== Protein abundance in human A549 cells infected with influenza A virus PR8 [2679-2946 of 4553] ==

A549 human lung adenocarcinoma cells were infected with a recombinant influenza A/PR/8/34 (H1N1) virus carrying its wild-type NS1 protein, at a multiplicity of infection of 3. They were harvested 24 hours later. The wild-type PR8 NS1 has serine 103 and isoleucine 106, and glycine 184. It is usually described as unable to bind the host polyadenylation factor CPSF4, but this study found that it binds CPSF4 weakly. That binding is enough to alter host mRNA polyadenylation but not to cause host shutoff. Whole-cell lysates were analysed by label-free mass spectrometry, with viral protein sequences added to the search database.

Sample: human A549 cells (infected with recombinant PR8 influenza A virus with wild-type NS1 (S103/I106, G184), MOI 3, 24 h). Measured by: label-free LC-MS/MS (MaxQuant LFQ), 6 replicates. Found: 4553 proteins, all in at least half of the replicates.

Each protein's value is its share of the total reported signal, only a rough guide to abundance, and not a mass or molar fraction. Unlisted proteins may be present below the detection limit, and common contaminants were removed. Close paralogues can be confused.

2679. DUSP23 – Dual specificity protein phosphatase 23; 27 ppm
2680. ALG1 – Chitobiosyldiphosphodolichol beta-mannosyltransferase; 27 ppm
2681. PAIP1 – Polyadenylate-binding protein-interacting protein 1; 27 ppm
2682. PTER – N-acetyltaurine hydrolase; 27 ppm
2683. HS1BP3 – HCLS1-binding protein 3; 27 ppm
2684. GPRC5A – Retinoic acid-induced protein 3; 27 ppm
2685. RHOT2 – Mitochondrial Rho GTPase 2; 27 ppm
2686. PEF1 – Peflin; 27 ppm
2687. HCCS – Holocytochrome c-type synthase; 27 ppm
2688. PCYT1A – Choline-phosphate cytidylyltransferase A; 27 ppm
2689. DDX31 – ATP-dependent DNA helicase DDX31; 27 ppm
2690. MICU1 – Calcium uptake protein 1, mitochondrial; 27 ppm
2691. ALKBH5 – RNA demethylase ALKBH5; 27 ppm
2692. TIMM8A – Mitochondrial import inner membrane translocase subunit Tim8 A; 27 ppm
2693. BICC1 – Protein bicaudal C homolog 1; 27 ppm
2694. CD38 – ADP-ribosyl cyclase/cyclic ADP-ribose hydrolase 1; 27 ppm
2695. PPP1CC – Serine/threonine-protein phosphatase PP1-gamma catalytic subunit; 27 ppm
2696. TMCO1 – Calcium load-activated calcium channel; 27 ppm
2697. RCOR1 – REST corepressor 1; 27 ppm
2698. MRPS28 – Small ribosomal subunit protein bS1m; 27 ppm
2699. UBA3 – NEDD8-activating enzyme E1 catalytic subunit; 27 ppm
2700. VPS53 – Vacuolar protein sorting-associated protein 53 homolog; 27 ppm
2701. DPY19L1 – Protein C-mannosyl-transferase DPY19L1; 27 ppm
2702. RRAS2 – Ras-related protein R-Ras2; 27 ppm
2703. MRPL41 – Large ribosomal subunit protein mL41; 27 ppm
2704. XRCC4 – DNA repair protein XRCC4; 27 ppm
2705. UBXN4 – UBX domain-containing protein 4; 27 ppm
2706. NUP43 – Nucleoporin Nup43; 27 ppm
2707. THOC3 – THO complex subunit 3; 26 ppm
2708. TDRD7 – Tudor domain-containing protein 7; 26 ppm
2709. POLR1B – DNA-directed RNA polymerase I subunit RPA2; 26 ppm
2710. IGFBP3 – Insulin-like growth factor-binding protein 3; 26 ppm
2711. MRPL40 – Large ribosomal subunit protein mL40; 26 ppm
2712. SNAP29 – Synaptosomal-associated protein 29; 26 ppm, found in 5 of 6
2713. LPGAT1 – Acyl-CoA:lysophosphatidylglycerol acyltransferase 1; 26 ppm
2714. MAGT1 – Dolichyl-diphosphooligosaccharide--protein glycosyltransferase subunit MAGT1; 26 ppm
2715. PNO1 – RNA-binding protein PNO1; 26 ppm
2716. NDUFB11 – NADH dehydrogenase [ubiquinone] 1 beta subcomplex subunit 11, mitochondrial; 26 ppm
2717. PUDP – Pseudouridine-5'-phosphatase; 26 ppm, found in 5 of 6
2718. PARD6B – Partitioning defective 6 homolog beta; 26 ppm
2719. GBA1 – Lysosomal acid glucosylceramidase; 26 ppm
2720. HARS2 – Histidine--tRNA ligase, mitochondrial; 26 ppm
2721. LSM14A – Protein LSM14 homolog A; 26 ppm
2722. MRPL55 – Large ribosomal subunit protein mL55; 26 ppm
2723. COMMD1 – COMM domain-containing protein 1; 26 ppm
2724. SNAP23 – Synaptosomal-associated protein 23; 26 ppm
2725. TRMT1L – tRNA (guanine(27)-N(2))-dimethyltransferase; 26 ppm
2726. SEC13 – Protein SEC13 homolog; 26 ppm
2727. EXOSC7 – Exosome complex component RRP42; 26 ppm
2728. GPX1 – Glutathione peroxidase 1; 26 ppm
2729. NFIC/NFIA – Nuclear factor 1 C-type; 26 ppm
2730. NDUFB5 – NADH dehydrogenase [ubiquinone] 1 beta subcomplex subunit 5, mitochondrial; 26 ppm
2731. C11orf98 – Uncharacterized protein C11orf98; 26 ppm
2732. GOLPH3 – Golgi phosphoprotein 3; 26 ppm
2733. SRSF4 – Serine/arginine-rich splicing factor 4; 26 ppm
2734. COPS7A – COP9 signalosome complex subunit 7a; 26 ppm
2735. TRIOBP – TRIO and F-actin-binding protein; 26 ppm
2736. UPF2 – Regulator of nonsense transcripts 2; 26 ppm
2737. SRFBP1 – Serum response factor-binding protein 1; 26 ppm
2738. AGL – Glycogen debranching enzyme; 26 ppm
2739. SCARB2 – Lysosome membrane protein 2; 26 ppm
2740. KIF20A – Kinesin-like protein KIF20A; 26 ppm
2741. GMPPA – Mannose-1-phosphate guanylyltransferase regulatory subunit alpha; 26 ppm
2742. PPT1 – Palmitoyl-protein thioesterase 1; 26 ppm
2743. CMC1 – COX assembly mitochondrial protein homolog; 26 ppm
2744. ZNF622 – Cytoplasmic 60S subunit biogenesis factor ZNF622; 26 ppm
2745. RAB11FIP5 – Rab11 family-interacting protein 5; 26 ppm
2746. VCPIP1 – Deubiquitinating protein VCPIP1; 26 ppm
2747. GEMIN4 – Gem-associated protein 4; 26 ppm
2748. DDX55 – ATP-dependent RNA helicase DDX55; 26 ppm
2749. UFSP2 – Ufm1-specific protease 2; 26 ppm
2750. CCDC43 – Coiled-coil domain-containing protein 43; 26 ppm
2751. RRP7A – Ribosomal RNA-processing protein 7 homolog A; 26 ppm
2752. PIK3R4 – Phosphoinositide 3-kinase regulatory subunit 4; 26 ppm
2753. CKS2 – Cyclin-dependent kinases regulatory subunit 2; 26 ppm
2754. UPP1 – Uridine phosphorylase 1; 26 ppm
2755. OTUD6B – Deubiquitinase OTUD6B; 26 ppm
2756. PHAX – Phosphorylated adapter RNA export protein; 26 ppm
2757. CTCF – Transcriptional repressor CTCF; 26 ppm
2758. NBN – Nibrin; 26 ppm
2759. TAGLN – Transgelin; 26 ppm
2760. MCRIP1 – Mapk-regulated corepressor-interacting protein 1; 26 ppm
2761. GTF2E1 – General transcription factor IIE subunit 1; 26 ppm
2762. RIDA – 2-iminobutanoate/2-iminopropanoate deaminase; 26 ppm
2763. MAVS – Mitochondrial antiviral-signaling protein; 26 ppm
2764. MRPL43 – Large ribosomal subunit protein mL43; 26 ppm
2765. YY1 – Transcriptional repressor protein YY1; 26 ppm
2766. KPNA6 – Importin subunit alpha-7; 25 ppm
2767. YAP1 – Transcriptional coactivator YAP1; 25 ppm
2768. DNAJC3 – DnaJ homolog subfamily C member 3; 25 ppm
2769. DDRGK1 – DDRGK domain-containing protein 1; 25 ppm
2770. BAG5 – BAG family molecular chaperone regulator 5; 25 ppm
2771. UBE3C – Ubiquitin-protein ligase E3C; 25 ppm
2772. NECTIN2 – Nectin-2; 25 ppm
2773. SLC30A6 – Zinc transporter 6; 25 ppm
2774. PPFIA1 – Liprin-alpha-1; 25 ppm
2775. LUC7L – Putative RNA-binding protein Luc7-like 1; 25 ppm
2776. MTCH1 – Mitochondrial carrier homolog 1; 25 ppm
2777. TTC9C – Tetratricopeptide repeat protein 9C; 25 ppm
2778. LYPLA2 – Acyl-protein thioesterase 2; 25 ppm
2779. GINS3 – DNA replication complex GINS protein PSF3; 25 ppm
2780. JUNB – Transcription factor JunB; 25 ppm
2781. PRCC – Proline-rich protein PRCC; 25 ppm
2782. CDKN2AIPNL – CDKN2AIP N-terminal-like protein; 25 ppm
2783. THOC7 – THO complex subunit 7; 25 ppm
2784. TBC1D9B – TBC1 domain family member 9B; 25 ppm
2785. RBM15 – RNA-binding protein 15; 25 ppm
2786. IRF2BP1 – Interferon regulatory factor 2-binding protein 1; 25 ppm
2787. IFT27 – Intraflagellar transport protein 27 homolog; 25 ppm
2788. OSBPL8 – Oxysterol-binding protein-related protein 8; 25 ppm
2789. EXOC2 – Exocyst complex component 2; 25 ppm
2790. LARP4B – La-related protein 4B; 25 ppm
2791. ECE1 – Endothelin-converting enzyme 1; 25 ppm
2792. SMG8 – Nonsense-mediated mRNA decay factor SMG8; 25 ppm
2793. DIP2B – Disco-interacting protein 2 homolog B; 25 ppm
2794. CTSZ – Cathepsin Z; 25 ppm
2795. GRAMD1A – Protein Aster-A; 25 ppm
2796. C12orf57 – Protein C10; 25 ppm
2797. MSTO1 – Protein misato homolog 1; 25 ppm
2798. KRAS – GTPase KRas; 25 ppm
2799. RBM34 – RNA-binding protein 34; 25 ppm
2800. STK38 – Serine/threonine-protein kinase 38; 25 ppm
2801. RAB5A – Ras-related protein Rab-5A; 25 ppm
2802. DAG1 – Dystroglycan 1; 25 ppm
2803. NPM3 – Nucleoplasmin-3; 25 ppm, found in 3 of 6
2804. ATP5MJ – ATP synthase F(0) complex subunit j, mitochondrial; 25 ppm, found in 5 of 6
2805. RBM22 – Pre-mRNA-splicing factor RBM22; 25 ppm
2806. CD99 – CD99 antigen; 25 ppm
2807. RALA – Ras-related protein Ral-A; 25 ppm
2808. SEC23B – Protein transport protein Sec23B; 25 ppm
2809. RNF2 – E3 ubiquitin-protein ligase RING2; 25 ppm
2810. NFU1 – NFU1 iron-sulfur cluster scaffold homolog, mitochondrial; 25 ppm
2811. RIPK1 – Receptor-interacting serine/threonine-protein kinase 1; 25 ppm
2812. ATP1B3 – Sodium/potassium-transporting ATPase subunit beta-3; 25 ppm
2813. TIA1 – Cytotoxic granule associated RNA binding protein TIA1; 25 ppm
2814. DUSP12 – Dual specificity protein phosphatase 12; 25 ppm
2815. SEMA3C – Semaphorin-3C; 25 ppm
2816. IRF2BP2 – Interferon regulatory factor 2-binding protein 2; 25 ppm
2817. SMYD5 – Protein-lysine N-trimethyltransferase SMYD5; 25 ppm
2818. BCL2L13 – Bcl-2-like protein 13; 25 ppm
2819. SCAF4 – SR-related and CTD-associated factor 4; 25 ppm
2820. PPP2R5E – Serine/threonine-protein phosphatase 2A 56 kDa regulatory subunit epsilon isoform; 25 ppm
2821. TRIP11 – Thyroid receptor-interacting protein 11; 25 ppm
2822. NCBP3 – Nuclear cap-binding protein subunit 3; 24 ppm
2823. DRAP1 – Dr1-associated corepressor; 24 ppm
2824. CHCHD6 – MICOS complex subunit MIC25; 24 ppm, found in 5 of 6
2825. OGFOD1 – Prolyl 3-hydroxylase OGFOD1; 24 ppm
2826. NT5DC3 – 5'-nucleotidase domain-containing protein 3; 24 ppm
2827. RMDN1 – Regulator of microtubule dynamics protein 1; 24 ppm
2828. COG5 – Conserved oligomeric Golgi complex subunit 5; 24 ppm
2829. GTF2E2 – Transcription initiation factor IIE subunit beta; 24 ppm
2830. SPTY2D1 – Protein SPT2 homolog; 24 ppm
2831. DBR1 – Lariat debranching enzyme; 24 ppm
2832. NOP9 – Nucleolar protein 9; 24 ppm
2833. RIOX2 – Ribosomal oxygenase 2; 24 ppm
2834. SCRN2 – Secernin-2; 24 ppm
2835. MRPS18A – Large ribosomal subunit protein mL66; 24 ppm
2836. TXNDC9 – Thioredoxin domain-containing protein 9; 24 ppm
2837. IPO11 – Importin-11; 24 ppm
2838. RPA3 – Replication protein A 14 kDa subunit; 24 ppm
2839. PIGK – GPI-anchor transamidase; 24 ppm
2840. CERT1 – Ceramide transfer protein; 24 ppm
2841. ECHDC1 – Ethylmalonyl-CoA decarboxylase; 24 ppm
2842. DCUN1D5 – DCN1-like protein 5; 24 ppm
2843. ATRX – Transcriptional regulator ATRX; 24 ppm
2844. PTP4A2 – Protein tyrosine phosphatase type IVA 2; 24 ppm
2845. RAP2C – Ras-related protein Rap-2c; 24 ppm
2846. RPL22L1 – Ribosomal protein eL22-like; 24 ppm
2847. PSMG1 – Proteasome assembly chaperone 1; 24 ppm
2848. UBE2G1 – Ubiquitin-conjugating enzyme E2 G1; 23 ppm
2849. SUZ12 – Polycomb protein SUZ12; 23 ppm
2850. TAPBP – Tapasin; 23 ppm, found in 5 of 6
2851. C19orf53 – Leydig cell tumor 10 kDa protein homolog; 23 ppm
2852. ANTXR1 – Anthrax toxin receptor 1; 23 ppm
2853. CDC16 – Cell division cycle protein 16 homolog; 23 ppm
2854. SBNO1 – Protein strawberry notch homolog 1; 23 ppm
2855. ORC3 – Origin recognition complex subunit 3; 23 ppm
2856. DYNLT1 – Dynein light chain Tctex-type 1; 23 ppm
2857. SPATS2 – Spermatogenesis-associated serine-rich protein 2; 23 ppm
2858. TOMM22 – Mitochondrial import receptor subunit TOM22 homolog; 23 ppm, found in 5 of 6
2859. DCP1A – mRNA-decapping enzyme 1A; 23 ppm
2860. CETN2 – Centrin-2; 23 ppm
2861. LTN1 – E3 ubiquitin-protein ligase listerin; 23 ppm
2862. MRPL30 – Large ribosomal subunit protein uL30m; 23 ppm
2863. NUMB – Protein numb homolog; 23 ppm
2864. EXOSC8 – Exosome complex component RRP43; 23 ppm
2865. FAHD1 – Oxaloacetate tautomerase FAHD1, mitochondrial; 23 ppm
2866. FAM114A2 – Protein FAM114A2; 23 ppm
2867. PHKA1 – Phosphorylase b kinase regulatory subunit alpha, skeletal muscle isoform; 23 ppm
2868. FLYWCH2 – FLYWCH family member 2; 23 ppm
2869. NIT1 – Deaminated glutathione amidase; 23 ppm
2870. KSR1 – Kinase suppressor of Ras 1; 23 ppm
2871. YTHDF1 – YTH domain-containing family protein 1; 23 ppm
2872. NUP188 – Nucleoporin NUP188; 23 ppm
2873. FASTKD5 – FAST kinase domain-containing protein 5, mitochondrial; 23 ppm
2874. TGOLN2 – Trans-Golgi network integral membrane protein 2; 23 ppm
2875. BUD23 – 18S rRNA (guanine-N(7))-methyltransferase; 23 ppm
2876. DCTN4 – Dynactin subunit 4; 23 ppm
2877. KIF13B – Kinesin-like protein KIF13B; 23 ppm
2878. TMEM256 – Transmembrane protein 256; 23 ppm, found in 4 of 6
2879. ARHGAP17 – Rho GTPase-activating protein 17; 23 ppm
2880. RNF113A – E3 ubiquitin-protein ligase RNF113A; 23 ppm
2881. MRPL18 – Large ribosomal subunit protein uL18m; 23 ppm
2882. NOL7 – U3 small nucleolar RNA-associated protein NOL7; 23 ppm
2883. TYMS – Thymidylate synthase; 23 ppm
2884. EEFSEC – Selenocysteine-specific elongation factor; 23 ppm
2885. NBAS – NBAS subunit of NRZ tethering complex; 23 ppm
2886. GLA – Alpha-galactosidase A; 23 ppm
2887. ASCC1 – Activating signal cointegrator 1 complex subunit 1; 23 ppm
2888. ERLEC1 – Endoplasmic reticulum lectin 1; 23 ppm
2889. MLF2 – Myeloid leukemia factor 2; 23 ppm
2890. RUFY1 – RUN and FYVE domain-containing protein 1; 23 ppm
2891. MLYCD – Malonyl-CoA decarboxylase, mitochondrial; 23 ppm
2892. CWC15 – Spliceosome-associated protein CWC15 homolog; 23 ppm
2893. RP2 – Protein XRP2; 23 ppm
2894. RPRD2 – Regulation of nuclear pre-mRNA domain-containing protein 2; 23 ppm
2895. NFYC – Nuclear transcription factor Y subunit gamma; 22 ppm
2896. NELFA – Negative elongation factor A; 22 ppm
2897. ARMC1 – Armadillo repeat-containing protein 1; 22 ppm
2898. DIAPH2 – Protein diaphanous homolog 2; 22 ppm
2899. INA – Alpha-internexin; 22 ppm
2900. METTL1 – tRNA (guanine-N(7)-)-methyltransferase; 22 ppm
2901. AAMP – Angio-associated migratory cell protein; 22 ppm
2902. COQ8B – Atypical kinase COQ8B, mitochondrial; 22 ppm
2903. DCBLD2 – Discoidin, CUB and LCCL domain-containing protein 2; 22 ppm
2904. CAMSAP2 – Calmodulin-regulated spectrin-associated protein 2; 22 ppm
2905. MIEN1 – Migration and invasion enhancer 1; 22 ppm
2906. ATG7 – Ubiquitin-like modifier-activating enzyme ATG7; 22 ppm
2907. PPP6R1 – Serine/threonine-protein phosphatase 6 regulatory subunit 1; 22 ppm
2908. UBASH3B – Ubiquitin-associated and SH3 domain-containing protein B; 22 ppm
2909. YIF1B – Protein YIF1B; 22 ppm
2910. GTF3C2 – General transcription factor 3C polypeptide 2; 22 ppm
2911. EIF4A2 – Eukaryotic initiation factor 4A-II; 22 ppm
2912. MAN2C1 – Alpha-mannosidase 2C1; 22 ppm
2913. TTC4 – Tetratricopeptide repeat protein 4; 22 ppm
2914. NSUN5 – 28S rRNA (cytosine-C(5))-methyltransferase; 22 ppm
2915. YIF1A – Protein YIF1A; 22 ppm
2916. MDC1 – Mediator of DNA damage checkpoint protein 1; 22 ppm, found in 5 of 6
2917. PPP2R5A – Serine/threonine-protein phosphatase 2A 56 kDa regulatory subunit alpha isoform; 22 ppm, found in 4 of 6
2918. EML1 – Echinoderm microtubule-associated protein-like 1; 22 ppm, found in 5 of 6
2919. PPIG – Peptidyl-prolyl cis-trans isomerase G; 22 ppm
2920. NCSTN – Nicastrin; 22 ppm
2921. GMDS – GDP-mannose 4,6 dehydratase; 22 ppm
2922. MRPS33 – Small ribosomal subunit protein mS33; 22 ppm
2923. TCF25 – Ribosome quality control complex subunit TCF25; 22 ppm
2924. NSMCE3 – Non-structural maintenance of chromosomes element 3 homolog; 22 ppm
2925. NCOA5 – Nuclear receptor coactivator 5; 22 ppm
2926. IGF2R – Cation-independent mannose-6-phosphate receptor; 22 ppm
2927. NTMT1 – N-terminal Xaa-Pro-Lys N-methyltransferase 1; 22 ppm
2928. LEMD3 – Inner nuclear membrane protein Man1; 22 ppm
2929. FNTB – Protein farnesyltransferase subunit beta; 22 ppm
2930. IKBKG – NF-kappa-B essential modulator; 22 ppm
2931. SDF2L1 – Stromal cell-derived factor 2-like protein 1; 22 ppm, found in 5 of 6
2932. GNS – N-acetylglucosamine-6-sulfatase; 22 ppm
2933. SRA1 – Steroid receptor RNA activator 1; 22 ppm
2934. MED15 – Mediator of RNA polymerase II transcription subunit 15; 22 ppm
2935. DUS2 – tRNA-dihydrouridine(20) synthase [NAD(P)+]-like; 22 ppm
2936. NDUFB1 – NADH dehydrogenase [ubiquinone] 1 beta subcomplex subunit 1; 22 ppm
2937. CCDC137 – Coiled-coil domain-containing protein 137; 22 ppm
2938. FAM3C – Protein FAM3C; 21 ppm
2939. PPP3R1 – Calcineurin subunit B type 1; 21 ppm
2940. BOD1L1 – Biorientation of chromosomes in cell division protein 1-like 1; 21 ppm
2941. ATP6V0A1 – V-type proton ATPase 116 kDa subunit a 1; 21 ppm
2942. BPTF – Nucleosome-remodeling factor subunit BPTF; 21 ppm
2943. FAR1 – Fatty acyl-CoA reductase 1; 21 ppm
2944. SENP3 – Sentrin-specific protease 3; 21 ppm
2945. REEP4 – Receptor expression-enhancing protein 4; 21 ppm
2946. HSPA13 – Heat shock 70 kDa protein 13; 21 ppm